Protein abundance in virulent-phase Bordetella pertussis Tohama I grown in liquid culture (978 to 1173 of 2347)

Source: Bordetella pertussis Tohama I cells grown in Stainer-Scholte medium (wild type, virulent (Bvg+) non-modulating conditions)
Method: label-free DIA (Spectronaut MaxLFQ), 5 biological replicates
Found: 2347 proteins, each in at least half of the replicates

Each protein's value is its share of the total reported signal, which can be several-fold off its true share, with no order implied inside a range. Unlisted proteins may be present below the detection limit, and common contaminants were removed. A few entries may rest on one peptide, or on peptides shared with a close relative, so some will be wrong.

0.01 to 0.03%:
Gene	Name
aceF	Acetyltransferase component of pyruvate dehydrogenase complex
ackA	Acetate kinase
ahpD	Alkyl hydroperoxide reductase AhpD
amiC	N-acetylmuramoyl-L-alanine amidase AmiC
apt	Adenine phosphoribosyltransferase
argA	Amino-acid acetyltransferase
aroQ	3-dehydroquinate dehydratase
bcrH2	Regulatory protein
BP0017	Lipoprotein
BP0035	D,D-heptose 1,7-bisphosphate phosphatase
BP0075	Probable glutathione S-transferase
BP0104	UPF0250 protein BP0104
BP0114	Exported protein
BP0152	Carboxyltransferase domain-containing protein
BP0182	Iron-sulfur cluster carrier protein
BP0198	GntR-family transcriptional regulator
BP0207	Aldehyde dehydrogenase
BP0237	Exported protein
BP0247	tRNA threonylcarbamoyladenosine biosynthesis protein TsaE
BP0319	UPF0301 protein BP0319
BP0353	Ferredoxin
BP0354	Probable ornithine cyclodeaminase
BP0403	Exported protein
BP0410	Universal stress protein
BP0432	RidA family protein
BP0450	DUF1653 domain-containing protein
BP0452	Exported protein
BP0465	Probable aldehyde dehydrogenase
BP0519	Probable glutathione S-transferase
BP0533	Probable transcriptional regulator
BP0557	Membrane protein
BP0576	XdhC family protein
BP0598	Putative glutamate--cysteine ligase 2
BP0625	Probable acyl-CoA dehydrogenase
BP0635	Probable enoyl-CoA hydratase
BP0636	Uncharacterized protein
BP0640	Probable acyl-CoA dehydrogenase
BP0659	Probable zinc-binding dehydrogenase
BP0727	Probable transcriptional regulator
BP0735	Exported protein
BP0793	Lipoprotein
BP0813	Probable short-chain dehydrogenase
BP0819	Exported protein
BP0941	phosphoglycolate phosphatase
BP0982	Dual-specificity RNA pseudouridine synthase RluF
BP1010	Acetyltransferase
BP1062	Probable aminotransferase
BP1066	Barstar (barnase inhibitor) domain-containing protein
BP1115	Probable hydrolase
BP1116	Polymerase/histidinol phosphatase N-terminal domain-containing protein
BP1127	Cell division protein ZapE
BP1178	Membrane protein
BP1219	Phytoene synthase
BP1298	Lipoate--protein ligase
BP1349	GntR-family transcriptional regulator
BP1443	Coenzyme Q-binding protein COQ10 START domain-containing protein
BP1448	Medium/long-chain acyl-CoA thioesterase YigI
BP1470	Iron-sulfur binding protein
BP1528	Threonylcarbamoyl-AMP synthase
BP1532	Amino acid-binding periplasmic protein
BP1581	Oxidoreductase
BP1599	LysR-family transcriptional regulator
BP1707	ABC-transport protein, ATP-binding component
BP1723	Exported protein
BP1806	MGS-like domain-containing protein
BP1900	Exported protein
BP1901	Probable methyltransferase
BP1909	DNA-3-methyladenine glycosylase II
BP2040	Membrane protein
BP2140	Membrane protein
BP2177	N-acetyltransferase domain-containing protein
BP2183	Uncharacterized protein
BP2216	Transcriptional regulator (MarR family)
BP2225	Phospholipase
BP2328	Transferase
BP2330	NodB homology domain-containing protein
BP2341	Conserved hypothetical lipoprotein
BP2400	Coenzyme A transferase subunit
BP2422	DNA polymerase III subunit chi
BP2558	LysR-family transcriptional regulator
BP2586	Integral membrane protein
BP2661	Exported protein
BP2701	Membrane transport protein
BP2786	Xcc1710-like domain-containing protein
BP2787	thioredoxin-dependent peroxiredoxin
BP2799	Probable geranyltranstransferase
BP2810	Hydrolase
BP2838	Hydrolase
BP2863	Glyoxalase-like domain-containing protein
BP2864	Alcohol dehydrogenase
BP2873	Exported protein
BP2906	D-lactate dehydrogenase (cytochrome)
BP2917	Exported protein
BP3001	Esterase
BP3002	RNB domain-containing protein
BP3058	SAM-dependent methyltransferase
BP3063	Aminohydrolase
BP3075	DUF484 family protein
BP3080	Periplasmic solute binding protein
BP3115	AAA family ATPase
BP3116	site-specific DNA-methyltransferase (adenine-specific)
BP3146	asparagine synthase (glutamine-hydrolyzing)
BP3190	TetR-family transcriptional regulator
BP3234	Membrane protein
BP3275	Oxidoreductase
BP3304	Enoyl-CoA hydratase
BP3350	Two component response regulator
BP3412	Inner membrane protein
BP3503	LysR-family transcriptional regulator
BP3524	Acetyltransferase
BP3574	Branched-chain amino acid transport permease
BP3577	ABC transporter ATP-binding protein
BP3655	Penicillin-binding protein 1A
BP3689	Membrane protein
BP3695	Hydroxymethylglutaryl-CoA lyase
BP3699	GntR family transcriptional regulator
BP3732	Exported protein
BP3733	DUF3717 domain-containing protein
BP3870	Probable aminotransferase
bplB	Probable acetyltransferase
bplH	Glycosyl transferase
brpL	RNA polymerase sigma factor
bscC	Type 3 secretion system secretin
cca	CCA-adding enzyme
cdsA	Phosphatidate cytidylyltransferase
ctaD	Cytochrome c oxidase subunit 1
cutA	Periplasmic divalent cation tolerance protein
cya	Bifunctional hemolysin/adenylate cyclase
cyaY	Iron-sulfur cluster assembly protein CyaY
darP	Dual-action ribosomal maturation protein DarP
dedA	Membrane protein
dnaA	Chromosomal replication initiator protein DnaA
dnaB	Replicative DNA helicase
ectA	L-2,4-diaminobutyric acid acetyltransferase
engB	Probable GTP-binding protein EngB
exbB	Biopolymer transport protein ExbB
fadD	Long-chain-fatty-acid--CoA ligase
folE2	GTP cyclohydrolase FolE2
ftsB	Cell division protein FtsB
ftsI	Peptidoglycan D,D-transpeptidase FtsI
ftsK	Cell division protein
gabD	Succinate-semialdehyde dehydrogenase [NADP+]
gpsA	Glycerol-3-phosphate dehydrogenase [NAD(P)+]
greB	Transcription elongation factor GreB
grxC	Glutaredoxin
hemE	Uroporphyrinogen decarboxylase
hipB	DNA-binding protein
hrcA	Heat-inducible transcription repressor HrcA
hscB	Co-chaperone protein HscB homolog
iscU	Iron-sulfur cluster assembly scaffold protein IscU
lipA	Lipoyl synthase
lptA	Lipopolysaccharide export system protein LptA
lptD	LPS-assembly protein LptD
metH	Methionine synthase
mfd	Transcription-repair-coupling factor
mnmE	tRNA modification GTPase MnmE
mobB	Molybdopterin-guanine dinucleotide biosynthesis protein B
mpl	UDP-N-acetylmuramate--L-alanyl-gamma-D-glutamyl-meso-2,6-diaminoheptandioate ligase
mucB	Sigma factor regulatory protein
murG	UDP-N-acetylglucosamine--N-acetylmuramyl-(pentapeptide) pyrophosphoryl-undecaprenol N-acetylglucosamine transferase
mutY	Adenine DNA glycosylase
nemA	N-ethylmaleimide reductase
nrdR	Transcriptional repressor NrdR
nuoI	NADH-quinone oxidoreductase subunit I
nuoJ	NADH-quinone oxidoreductase subunit J
nuoM	NADH-ubiquinone oxidoreductase, chain M
obg	GTPase Obg
paaK	Phenylacetate-coenzyme A ligase
pgi	Glucose-6-phosphate isomerase
phoB	Phosphate regulon transcriptional regulatory protein PhoB
plsX	Phosphate acyltransferase
pmi	Mannose-6-phosphate isomerase
potA	Spermidine/putrescine import ATP-binding protein PotA
ppk	Polyphosphate kinase
prfB	Peptide chain release factor 2
prmB	Ribosomal protein uL3 glutamine methyltransferase
psd	Phosphatidylserine decarboxylase proenzyme
pth	Peptidyl-tRNA hydrolase
queF	NADPH-dependent 7-cyano-7-deazaguanine reductase
queH	Epoxyqueuosine reductase QueH
ribE	Riboflavin synthase
rlmJ	Ribosomal RNA large subunit methyltransferase J
rplL	Large ribosomal subunit protein bL12
rpmB	Large ribosomal subunit protein bL28
rpoH	RNA polymerase sigma factor RpoH
rpoZ	DNA-directed RNA polymerase subunit omega
rsgA	Small ribosomal subunit biogenesis GTPase RsgA
ruvA	Holliday junction branch migration complex subunit RuvA
serB	Phosphoserine phosphatase
spoT	Guanosine-3',5'-bis(Diphosphate) 3'-pyrophosphohydrolase
trkA	Trk system potassium uptake protein TrkA
truB	tRNA pseudouridine synthase B
ubiA	4-hydroxybenzoate octaprenyltransferase
ubiG	Ubiquinone biosynthesis O-methyltransferase
ung	Uracil-DNA glycosylase
uvrB	UvrABC system protein B